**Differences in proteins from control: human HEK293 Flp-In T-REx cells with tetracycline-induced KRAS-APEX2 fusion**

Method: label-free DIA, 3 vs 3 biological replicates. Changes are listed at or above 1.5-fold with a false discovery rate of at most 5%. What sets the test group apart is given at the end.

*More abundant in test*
Transcription factor JunB (JUNB): 6.7-fold, 3/3 agree; Plastin-2 (LCP1): 4.2-fold, 3/3 agree; Transforming growth factor beta-1 proprotein (TGFB1): 4-fold, 3/3 agree; Urokinase plasminogen activator surface receptor (PLAUR): 3.5-fold, 3/3 agree; Protein sprouty homolog 1 (SPRY1): 3.4-fold, 3/3 agree; Metalloproteinase inhibitor 1 (TIMP1): 3.3-fold, 3/3 agree; Uncharacterized protein C11orf96 (C11orf96): 3.1-fold, 3/3 agree; Uridine phosphorylase 1 (UPP1): 2.6-fold, 3/3 agree; Ras and Rab interactor-like protein (RINL): 2.5-fold, 3/3 agree; Tumor necrosis factor receptor superfamily member 10D (TNFRSF10D): 2.5-fold, 3/3 agree; Septin-5 (SEPTIN5): 2.3-fold, 3/3 agree; Transcription factor MafG (MAFG): 2.3-fold, 3/3 agree; Coronin-1A (CORO1A): 2.3-fold, 3/3 agree.
14-3-3 protein sigma (SFN): 2.2-fold, 3/3 agree; Class E basic helix-loop-helix protein 40 (BHLHE40): 2.1-fold, 2/2 agree; Scavenger receptor class F member 2 (SCARF2): 2.1-fold, 3/3 agree; Nuclear factor NF-kappa-B p100 subunit (NFKB2): 2.1-fold, 3/3 agree; Glutathione S-transferase P (GSTP1): 2-fold, 3/3 agree; LIM domain-containing protein 2 (LIMD2): 2-fold, 3/3 agree; Tumor necrosis factor receptor superfamily member 10B (TNFRSF10B): 2-fold, 3/3 agree; Cysteine-rich protein 2 (CRIP2): 2-fold, 3/3 agree; Protein AMN1 homolog (AMN1): 2-fold, 3/3 agree; Apolipoprotein E (APOE): 1.9-fold, 3/3 agree; Protein NDRG1 (NDRG1): 1.9-fold, 3/3 agree; Syndecan-4 (SDC4): 1.9-fold, 3/3 agree; ICOS ligand (ICOSLG): 1.9-fold, 3/3 agree.
AT-rich interactive domain-containing protein 3B (ARID3B): 1.9-fold, 3/3 agree; Macrophage-capping protein (CAPG): 1.9-fold, 3/3 agree; Netrin-1 (NTN1): 1.8-fold, 3/3 agree; Paraneoplastic antigen Ma2 (PNMA2): 1.8-fold, 3/3 agree; BTB/POZ domain-containing protein KCTD12 (KCTD12/KCTD16): 1.8-fold, 3/3 agree; Nestin (NES): 1.8-fold, 3/3 agree; Phostensin (PPP1R18): 1.8-fold, 3/3 agree; Inositol 1,4,5-trisphosphate receptor-interacting protein (ITPRIP): 1.8-fold, 3/3 agree; Protein FAM241B (FAM241B): 1.8-fold, 3/3 agree; Carnitine O-palmitoyltransferase 1, liver isoform (CPT1A): 1.7-fold, 3/3 agree; Rho guanine nucleotide exchange factor 40 (ARHGEF40): 1.7-fold, 3/3 agree; G-protein coupled receptor family C group 5 member C (GPRC5C): 1.7-fold, 3/3 agree; RNA-binding protein with multiple splicing 2 (RBPMS2): 1.7-fold, 3/3 agree.
E3 ubiquitin-protein ligase TRIM47 (TRIM47): 1.7-fold, 3/3 agree; rRNA methyltransferase 1, mitochondrial (MRM1): 1.7-fold, 3/3 agree; Diamine acetyltransferase 1 (SAT1): 1.7-fold, 3/3 agree; Capping protein, Arp2/3 and myosin-I linker protein 2 (CARMIL2): 1.7-fold, 3/3 agree; Pleckstrin homology-like domain family B member 3 (PHLDB3): 1.7-fold, 3/3 agree; Galectin-1 (LGALS1): 1.7-fold, 3/3 agree; Insulin receptor substrate 2 (IRS2): 1.7-fold, 3/3 agree; Dihydropyrimidinase-related protein 1 (CRMP1): 1.7-fold, 3/3 agree; AT-rich interactive domain-containing protein 3A (ARID3A): 1.7-fold, 3/3 agree; Glutamine synthetase (GLUL): 1.7-fold, 3/3 agree; Induced myeloid leukemia cell differentiation protein Mcl-1 (MCL1): 1.7-fold, 3/3 agree; mRNA decay activator protein ZFP36L1 (ZFP36L1): 1.7-fold, 3/3 agree; GTPase KRas (KRAS): 1.6-fold, 3/3 agree.
Tumor protein p53-inducible protein 11 (TP53I11): 1.6-fold, 3/3 agree; Serpin B8 (SERPINB8): 1.6-fold, 3/3 agree; Coiled-coil domain-containing protein 14 (CCDC14): 1.6-fold, 3/3 agree; Doublecortin domain-containing protein 2 (DCDC2): 1.6-fold, 3/3 agree; C-type mannose receptor 2 (MRC2): 1.6-fold, 3/3 agree; Pleckstrin homology domain-containing family G member 2 (PLEKHG2): 1.6-fold, 3/3 agree; NEDD4 family-interacting protein 2 (NDFIP2): 1.6-fold, 3/3 agree; Cellular retinoic acid-binding protein 2 (CRABP2): 1.6-fold, 3/3 agree; Carbonic anhydrase 2 (CA2): 1.6-fold, 3/3 agree; BTB/POZ domain-containing protein 8 (BTBD8): 1.6-fold, 3/3 agree; Pleckstrin homology-like domain family B member 2 (PHLDB2): 1.6-fold, 3/3 agree; Runt-related transcription factor 1 (RUNX1): 1.6-fold, 3/3 agree; Ephrin-B2 (EFNB2): 1.6-fold, 3/3 agree.
SH3 domain-binding protein 1 (SH3BP1): 1.6-fold, 3/3 agree; Ferroptosis suppressor protein 1 (AIFM2): 1.6-fold, 3/3 agree; Zinc finger FYVE domain-containing protein 1 (ZFYVE1): 1.6-fold, 3/3 agree; Nucleotide triphosphate diphosphatase NUDT15 (NUDT15): 1.6-fold, 3/3 agree; Microtubule-associated protein 1A (MAP1A): 1.6-fold, 3/3 agree; Disks large-associated protein 4 (DLGAP4): 1.6-fold, 3/3 agree; Sestrin-2 (SESN2): 1.6-fold, 3/3 agree; Protein sprouty homolog 4 (SPRY4): 1.6-fold, 3/3 agree; Syntaxin-3 (STX3): 1.6-fold, 3/3 agree; Serine/threonine-protein phosphatase 2A 65 kDa regulatory subunit A beta isoform (PPP2R1B): 1.6-fold, 3/3 agree; Transcription factor Jun (JUN): 1.6-fold, 3/3 agree; Ephrin type-A receptor 2 (EPHA2): 1.6-fold, 3/3 agree; ETS-related transcription factor Elf-1 (ELF1): 1.6-fold, 3/3 agree.
A disintegrin and metalloproteinase with thrombospondin motifs 1 (ADAMTS1): 1.6-fold, 3/3 agree; DNA ligase 4 (LIG4): 1.6-fold, 3/3 agree; Sialidase-1 (NEU1): 1.6-fold, 3/3 agree; Protein Shroom1 (SHROOM1): 1.5-fold, 3/3 agree; [F-actin]-monooxygenase MICAL1 (MICAL1): 1.5-fold, 3/3 agree; Cystathionine beta-synthase (CBS): 1.5-fold, 3/3 agree; Hypermethylated in cancer 2 protein (HIC2): 1.5-fold, 3/3 agree; Spartin (SPART): 1.5-fold, 3/3 agree; Sequestosome-1 (SQSTM1): 1.5-fold, 3/3 agree; Transcription regulator protein BACH1 (BACH1): 1.5-fold, 3/3 agree; Transcription factor SOX-9 (SOX9): 1.5-fold, 3/3 agree; Rho guanine nucleotide exchange factor 16 (ARHGEF16): 1.5-fold, 3/3 agree.

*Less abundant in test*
NF-X1-type zinc finger protein NFXL1 (NFXL1): 2.6-fold, 3/3 agree; Contactin-1 (CNTN1): 2.5-fold, 3/3 agree; Protein sidekick-1 (SDK1): 2.3-fold, 2/2 agree; Sodium- and chloride-dependent glycine transporter 1 (SLC6A9): 2.2-fold, 3/3 agree; Nuclear factor 1 X-type (NFIX): 2-fold, 3/3 agree; Casein kinase I isoform gamma-2 (CSNK1G2): 1.9-fold, 2/2 agree; Carbamoyl-phosphate synthase [ammonia], mitochondrial (CPS1): 1.9-fold, 2/2 agree; Scinderin (SCIN): 1.9-fold, 3/3 agree; BCL11 transcription factor A (BCL11A): 1.8-fold, 3/3 agree; Excitatory amino acid transporter 1 (SLC1A3): 1.8-fold, 3/3 agree; Ephrin type-A receptor 5 (EPHA5/EPHA7/EPHA6): 1.8-fold, 3/3 agree; Isobutyryl-CoA dehydrogenase, mitochondrial (ACAD8): 1.8-fold, 3/3 agree; Dehydrogenase/reductase SDR family member 2, mitochondrial (DHRS2): 1.8-fold, 3/3 agree; Homeobox protein Hox-A13 (HOXA13): 1.7-fold, 3/3 agree; Versican core protein (VCAN): 1.7-fold, 3/3 agree; RING finger and CHY zinc finger domain-containing protein 1 (RCHY1): 1.7-fold, 3/3 agree; Nuclear factor 1 A-type (NFIA): 1.7-fold, 3/3 agree; Protein EFR3 homolog A (EFR3A): 1.7-fold, 3/3 agree; Neuronal cell adhesion molecule (NRCAM): 1.7-fold, 3/3 agree; Protein-lysine 6-oxidase (LOX): 1.7-fold, 3/3 agree; Dual specificity mitogen-activated protein kinase kinase 6 (MAP2K6): 1.6-fold, 3/3 agree; Fibrillin-2 (FBN2): 1.6-fold, 3/3 agree; EVI5-like protein (EVI5L): 1.6-fold, 3/3 agree; Protein-lysine N-methyltransferase SMYD4 (SMYD4): 1.6-fold, 3/3 agree; Cytosolic phospholipase A2 (PLA2G4A): 1.6-fold, 3/3 agree; Neural cell adhesion molecule 1 (NCAM1): 1.6-fold, 3/3 agree.
Uronyl 2-sulfotransferase (UST): 1.6-fold, 3/3 agree; Phosphofurin acidic cluster sorting protein 2 (PACS2): 1.6-fold, 3/3 agree; Cytochrome c oxidase subunit 1 (MT-CO1): 1.6-fold, 3/3 agree; Zinc finger protein 503 (ZNF503): 1.6-fold, 3/3 agree; SPARC-related modular calcium-binding protein 1 (SMOC1): 1.6-fold, 3/3 agree; Glypican-3 (GPC3): 1.6-fold, 3/3 agree; Nuclear factor 1 C-type (NFIC): 1.5-fold, 3/3 agree; Glycogen phosphorylase, brain form (PYGB/PYGM): 1.5-fold, 3/3 agree; Signal peptide peptidase-like 2B (SPPL2B): 1.5-fold, 3/3 agree; Slit homolog 2 protein (SLIT2): 1.5-fold, 3/3 agree; Nuclear factor 1 B-type (NFIB): 1.5-fold, 3/3 agree; Zinc finger protein 177 (ZNF177/ZNF224/ZNF45/…): 1.5-fold, 3/3 agree.

What differed: KRAS G12D vs wild-type KRAS expression. The G12D substitution in KRAS blocks GTP hydrolysis and keeps the GTPase switched on, driving MAPK/ERK and other growth signalling. Isogenic HEK293 Flp-In T-REx lines expressing a tetracycline-inducible KRAS-APEX2 fusion, either G12D or wild type, were induced and serum-starved before whole-cell proteome analysis.

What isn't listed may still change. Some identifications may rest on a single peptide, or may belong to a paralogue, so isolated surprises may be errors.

The rises include immediate-early and feedback targets of RAS-ERK signalling such as JUNB, SPRY1, PLAUR, TIMP1 and TGFB1. Neural adhesion molecules (CNTN1, NRCAM, NCAM1) and matrix proteins (VCAN, LOX, FBN2) fall. The G12D fusion is also present at higher levels than the wild-type fusion, so expression level and mutant activity are not fully separable.